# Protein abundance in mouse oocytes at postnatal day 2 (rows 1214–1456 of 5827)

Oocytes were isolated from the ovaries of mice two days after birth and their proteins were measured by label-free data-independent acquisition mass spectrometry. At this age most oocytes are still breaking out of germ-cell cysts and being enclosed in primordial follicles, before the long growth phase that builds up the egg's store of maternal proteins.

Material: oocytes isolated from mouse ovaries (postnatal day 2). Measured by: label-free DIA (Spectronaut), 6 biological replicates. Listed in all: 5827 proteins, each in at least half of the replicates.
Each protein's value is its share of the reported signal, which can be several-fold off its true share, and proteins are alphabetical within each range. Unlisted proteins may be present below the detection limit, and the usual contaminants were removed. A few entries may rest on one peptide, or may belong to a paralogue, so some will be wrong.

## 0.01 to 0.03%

| gene | name |
| --- | --- |
| Acaca | Acetyl-CoA carboxylase 1 |
| Acad12 | Acyl-Coenzyme A dehydrogenase family, member 12 |
| Acad9 | Complex I assembly factor ACAD9, mitochondrial |
| Acads | Short-chain specific acyl-CoA dehydrogenase, mitochondrial |
| Actl6a | Actin-like protein 6A |
| Adam24 | Disintegrin and metalloproteinase domain-containing protein 24 |
| Adh5 | Alcohol dehydrogenase class-3 |
| Adss1 | Adenylosuccinate synthetase isozyme 1 |
| Afg2a | ATPase family gene 2 protein homolog A |
| Agtrap | Type-1 angiotensin II receptor-associated protein |
| Ahnak | AHNAK nucleoprotein (desmoyokin) |
| Ahsa1 | Activator of 90 kDa heat shock protein ATPase homolog 1 |
| Akap8 | A-kinase anchor protein 8 |
| Aldh7a1 | Alpha-aminoadipic semialdehyde dehydrogenase |
| Amt | Aminomethyltransferase, mitochondrial |
| Ankfy1 | Rabankyrin-5 |
| Ankle2 | Ankyrin repeat and LEM domain-containing protein 2 |
| Ap3s1 | AP-3 complex subunit sigma-1 |
| Apip | Methylthioribulose-1-phosphate dehydratase |
| Aplf | Aprataxin and PNK-like factor |
| Aplp2 | Amyloid beta precursor-like protein 2 |
| Arhgap28 | Rho GTPase-activating protein 28 |
| Armc1 | Armadillo repeat-containing protein 1 |
| Armc8 | Armadillo repeat-containing protein 8 |
| Asah1 | Acid ceramidase |
| Asb6 | Ankyrin repeat and SOCS box protein 6 |
| Atp1b3 | Sodium/potassium-transporting ATPase subunit beta-3 |
| Atp6v1e1 | V-type proton ATPase subunit E 1 |
| Atpif1 | ATP synthase F1 subunit epsilon |
| Babam1 | BRISC and BRCA1-A complex member 1 |
| Bles03 | UPF0696 protein C11orf68 homolog |
| Blvrb | Flavin reductase (NADPH) |
| Borcs7 | BLOC-1-related complex subunit 7 |
| Bub3 | Mitotic checkpoint protein BUB3 |
| Cars1 | Cysteine--tRNA ligase, cytoplasmic |
| Cars2 | Probable cysteine--tRNA ligase, mitochondrial |
| Cc2d1b | Coiled-coil and C2 domain-containing protein 1B |
| Ccdc12 | Coiled-coil domain-containing protein 12 |
| Cdc45 | Cell division control protein 45 homolog |
| Cdk2ap1/Cdk2ap2 | Cyclin-dependent kinase 2-associated protein 1 |
| Cep170b | Centrosomal protein of 170 kDa protein B |
| Ciao2b | Cytosolic iron-sulfur assembly component 2B |
| Ciapin1 | Anamorsin |
| Clasp2 | CLIP-associating protein 2 |
| Clptm1 | Putative lipid scramblase CLPTM1 |
| Cnot3 | CCR4-NOT transcription complex subunit 3 |
| Copg2 | Coatomer subunit gamma-2 |
| Cops7a | COP9 signalosome complex subunit 7a |
| Copz1 | Coatomer subunit zeta-1 |
| Coq4 | Ubiquinone biosynthesis protein COQ4 homolog, mitochondrial |
| Crot | Peroxisomal carnitine O-octanoyltransferase |
| Ctbp1 | C-terminal-binding protein 1 |
| Cul2 | Cullin-2 |
| Czib | CXXC motif containing zinc binding protein |
| Dctpp1 | dCTP pyrophosphatase 1 |
| Dcun1d1 | DCN1-like protein 1 |
| Ddx21 | Nucleolar RNA helicase 2 |
| Ddx39a | ATP-dependent RNA helicase DDX39A |
| Ddx4 | RNA helicase |
| Dlst | Dihydrolipoyllysine-residue succinyltransferase component of 2-oxoglutarate dehydrogenase complex, mitochondrial |
| Dnpep | Aspartyl aminopeptidase |
| Dpp3 | Dipeptidyl peptidase 3 |
| Dpy30 | Protein dpy-30 homolog |
| Echs1 | Enoyl-CoA hydratase, mitochondrial |
| Eef1e1 | Eukaryotic translation elongation factor 1 epsilon-1 |
| Efl1 | Elongation factor-like GTPase 1 |
| Eif2b5 | Translation initiation factor eIF2B subunit epsilon |
| Eif3k | Eukaryotic translation initiation factor 3 subunit K |
| Eif3m | Eukaryotic translation initiation factor 3 subunit M |
| Eif5b | Eukaryotic translation initiation factor 5B |
| Eps15l1 | Epidermal growth factor receptor substrate 15-like 1 |
| Gale | UDP-glucose 4-epimerase |
| Gclc | Glutamate--cysteine ligase catalytic subunit |
| Gclm | Glutamate--cysteine ligase regulatory subunit |
| Gcn1 | Stalled ribosome sensor GCN1 |
| Gdi1 | Rab GDP dissociation inhibitor alpha |
| Gfus | GDP-L-fucose synthase |
| Ggct | Gamma-glutamylcyclotransferase |
| Gkap1 | G kinase-anchoring protein 1 |
| Glrx3 | Glutaredoxin-3 |
| Gmppb | Mannose-1-phosphate guanylyltransferase catalytic subunit beta |
| Gnb1 | Guanine nucleotide-binding protein G(I)/G(S)/G(T) subunit beta-1 |
| Gng12 | Guanine nucleotide-binding protein G(I)/G(S)/G(O) subunit gamma-12 |
| Gnl3 | Guanine nucleotide-binding protein-like 3 |
| Golga2 | Golgin subfamily A member 2 |
| Gpx4 | Phospholipid hydroperoxide glutathione peroxidase GPX4 |
| Gstp1 | Glutathione S-transferase P 1 |
| Gstz1 | Maleylacetoacetate isomerase |
| H1-0 | Histone H1.0 |
| Habp4 | Intracellular hyaluronan-binding protein 4 |
| Hat1 | Histone acetyltransferase type B catalytic subunit |
| Hibadh | 3-hydroxyisobutyrate dehydrogenase, mitochondrial |
| Hmg20a | High mobility group protein 20A |
| Hsdl1 | Inactive hydroxysteroid dehydrogenase-like protein 1 |
| Hsdl2 | Hydroxysteroid dehydrogenase-like protein 2 |
| Hspa2 | Heat shock-related 70 kDa protein 2 |
| Iqgap2 | Ras GTPase-activating-like protein IQGAP2 |
| Iscu | Iron-sulfur cluster assembly enzyme ISCU |
| Itpr1 | Inositol 1,4,5-trisphosphate-gated calcium channel ITPR1 |
| Jpt2 | Jupiter microtubule associated homolog 2 |
| Kiaa2013 | Uncharacterized protein KIAA2013 |
| Kpna3 | Importin subunit alpha-4 |
| Kyat3 | Kynurenine--oxoglutarate transaminase 3 |
| Larp4 | La-related protein 4 |
| Lcp1 | Plastin-2 |
| Letm1 | Mitochondrial proton/calcium exchanger protein |
| Lig1 | DNA ligase 1 |
| Lin52 | Protein lin-52 homolog |
| Lnpk | Endoplasmic reticulum junction formation protein lunapark |
| Lsm6 | U6 snRNA-associated Sm-like protein LSm6 |
| Lypla1 | Acyl-protein thioesterase 1 |
| M6pr | Cation-dependent mannose-6-phosphate receptor |
| Mageb4 | Melanoma-associated antigen B4 |
| Maged1 | Melanoma-associated antigen D1 |
| Map2k2 | Dual-specificity mitogen-activated protein kinase kinase 2 |
| Map7d2 | MAP7 domain-containing protein 2 |
| Mapk3 | Mitogen-activated protein kinase 3 |
| Mfn1 | Mitofusin-1 |
| Mob4 | MOB-like protein phocein |
| Mrm3 | rRNA methyltransferase 3, mitochondrial |
| Mrpl11 | Large ribosomal subunit protein uL11m |
| Mrps18b | Small ribosomal subunit protein mS40 |
| Mrps23 | Small ribosomal subunit protein mS23 |
| Mrps27 | Small ribosomal subunit protein mS27 |
| Mrps5 | Small ribosomal subunit protein uS5m |
| Mrps6 | Small ribosomal subunit protein bS6m |
| Mtch1 | Mitochondrial carrier homolog 1 |
| Mybbp1a | Myb-binding protein 1A |
| Naa38 | N-alpha-acetyltransferase 38, NatC auxiliary subunit |
| Nae1 | NEDD8-activating enzyme E1 regulatory subunit |
| Ndufs2 | NADH dehydrogenase [ubiquinone] iron-sulfur protein 2, mitochondrial |
| Nek3 | Serine/threonine-protein kinase Nek3 |
| Ngly1 | Peptide-N(4)-(N-acetyl-beta-glucosaminyl)asparagine amidase |
| Nherf1 | Na(+)/H(+) exchange regulatory cofactor NHE-RF1 |
| Nop58 | Nucleolar protein 58 |
| Npepps | Puromycin-sensitive aminopeptidase |
| Nploc4 | Nuclear protein localization protein 4 homolog |
| Nrbp1 | Nuclear receptor-binding protein |
| Ntpcr | Cancer-related nucleoside-triphosphatase homolog |
| Nubp2 | Cytosolic Fe-S cluster assembly factor NUBP2 |
| Numa1 | Nuclear mitotic apparatus protein 1 |
| Nup133 | Nuclear pore complex protein Nup133 |
| Nup35 | Nucleoporin NUP35 |
| Osbp | Oxysterol-binding protein 1 |
| Pabpc4 | Polyadenylate-binding protein |
| Pacsin2 | Protein kinase C and casein kinase substrate in neurons protein 2 |
| Pak2 | Serine/threonine-protein kinase PAK 2 |
| Pcdh17 | Protocadherin 17 |
| Pdpr | Pyruvate dehydrogenase phosphatase regulatory subunit, mitochondrial |
| Pelp1 | Proline-, glutamic acid- and leucine-rich protein 1 |
| Phf5a | PHD finger-like domain-containing protein 5A |
| Picalm | Phosphatidylinositol-binding clathrin assembly protein |
| Pisd | Phosphatidylserine decarboxylase proenzyme, mitochondrial |
| Pnn | Pinin |
| Pold1 | DNA polymerase delta catalytic subunit |
| Polr1c | DNA-directed RNA polymerases I and III subunit RPAC1 |
| Ppm1h | Protein phosphatase 1H |
| Ppp1r10 | Serine/threonine-protein phosphatase 1 regulatory subunit 10 |
| Ppp4r1 | Serine/threonine-protein phosphatase 4 regulatory subunit 1 |
| Prmt5 | Protein arginine N-methyltransferase 5 |
| Pros1 | Vitamin K-dependent protein S |
| Prpf19 | Pre-mRNA-processing factor 19 |
| Prpf31 | U4/U6 small nuclear ribonucleoprotein Prp31 |
| Psma3 | Proteasome subunit alpha type-3 |
| Psmg2 | Proteasome assembly chaperone 2 |
| Ptcd3 | Small ribosomal subunit protein mS39 |
| Ptpa | Serine/threonine-protein phosphatase 2A activator |
| Puf60 | Poly(U)-binding-splicing factor PUF60 |
| Q3TQI7 | Splicing factor C9orf78 homolog |
| Rabggta | Geranylgeranyl transferase type-2 subunit alpha |
| Rap1b | Ras-related protein Rap-1b |
| Rbm26 | RNA-binding protein 26 |
| Reep5 | Receptor expression-enhancing protein |
| Rfc2 | Replication factor C subunit 2 |
| Rfc3 | Replication factor C subunit 3 |
| Rfk | Riboflavin kinase |
| Rgs22 | Regulator of G-protein signaling 22 |
| Rmdn3 | Regulator of microtubule dynamics protein 3 |
| Rnmt | mRNA cap guanine-N(7) methyltransferase |
| Romo1 | Reactive oxygen species modulator 1 |
| Rpe | Ribulose-phosphate 3-epimerase |
| Rps27l | Small ribosomal subunit protein eS27-like |
| Rrp12 | RRP12-like protein |
| RtcA | RNA 3'-terminal phosphate cyclase |
| Rufy3 | Protein RUFY3 |
| Safb2 | Scaffold attachment factor B2 |
| Samhd1 | Deoxynucleoside triphosphate triphosphohydrolase SAMHD1 |
| Sap18 | Histone deacetylase complex subunit SAP18 |
| Scfd1 | Sec1 family domain-containing protein 1 |
| Sec24c | Sec24-related gene family, member C (S. cerevisiae) |
| Setd3 | Actin-histidine N-methyltransferase |
| Sf3a1 | Splicing factor 3A subunit 1 |
| Sh3glb2 | Endophilin-B2 |
| Slc25a4 | ADP/ATP translocase 1 |
| Slc35a4 | Probable UDP-sugar transporter protein SLC35A4 |
| Smad2 | Mothers against decapentaplegic homolog 2 |
| Smad3 | Mothers against decapentaplegic homolog 3 |
| Smarca5 | SWI/SNF-related matrix-associated actin-dependent regulator of chromatin subfamily A member 5 |
| Smarcc1 | SWI/SNF complex subunit SMARCC1 |
| Smc4 | Structural maintenance of chromosomes protein 4 |
| Sms | Spermine synthase |
| Snrnp40 | U5 small nuclear ribonucleoprotein 40 kDa protein |
| Snrpd2 | Small nuclear ribonucleoprotein Sm D2 |
| Snx12 | Sorting nexin-12 |
| Sod2 | Superoxide dismutase [Mn], mitochondrial |
| Stt3a | Dolichyl-diphosphooligosaccharide--protein glycosyltransferase subunit STT3A |
| Stx7 | Syntaxin-7 |
| Tbc1d15 | TBC1 domain family member 15 |
| Tbca | Tubulin-specific chaperone A |
| Tex264 | Testis-expressed protein 264 homolog |
| Tfam | Transcription factor A, mitochondrial |
| Thop1 | Thimet oligopeptidase |
| Thrap3 | Thyroid hormone receptor-associated protein 3 |
| Timm8a1 | Mitochondrial import inner membrane translocase subunit Tim8 A |
| Tmed3 | Transmembrane emp24 domain-containing protein 3 |
| Tmed7 | Transmembrane p24-trafficking protein 7 |
| Tonsl | Tonsoku-like protein |
| Tpm3 | Tropomyosin alpha-3 chain |
| Tprkb | EKC/KEOPS complex subunit Tprkb |
| Tra2a | Transformer-2 protein homolog alpha |
| Trap1 | Heat shock protein 75 kDa, mitochondrial |
| Triap1 | TP53-regulated inhibitor of apoptosis 1 |
| Trnt1 | CCA tRNA nucleotidyltransferase 1, mitochondrial |
| Tspan31 | Tetraspanin-31 |
| Tuba1c | Tubulin alpha-1C chain |
| Txlna | Alpha-taxilin |
| U2af1l4 | Splicing factor U2AF 26 kDa subunit |
| Ubap2l | Ubiquitin-associated protein 2-like |
| Ube2e3 | Ubiquitin-conjugating enzyme E2 E3 |
| Ube2k | Ubiquitin-conjugating enzyme E2 K |
| Ubfd1 | Ubiquitin domain-containing protein UBFD1 |
| Ubl4a | Ubiquitin-like protein 4A |
| Ufd1 | Ubiquitin recognition factor in ER-associated degradation protein 1 |
| Ufl1 | E3 UFM1-protein ligase 1 |
| Upf2 | Regulator of nonsense transcripts 2 |
| Urod | Uroporphyrinogen decarboxylase |
| Usp4 | Ubiquitin carboxyl-terminal hydrolase 4 |
| Vmn2r14 | Vomeronasal 2, receptor 14 |
| Vps36 | Vacuolar protein-sorting-associated protein 36 |
| Wdr5 | WD repeat-containing protein 5 |
| Wtap | Pre-mRNA-splicing regulator WTAP |
| Xpo7 | Exportin-7 |
| Zfpl1 | Zinc finger protein-like 1 |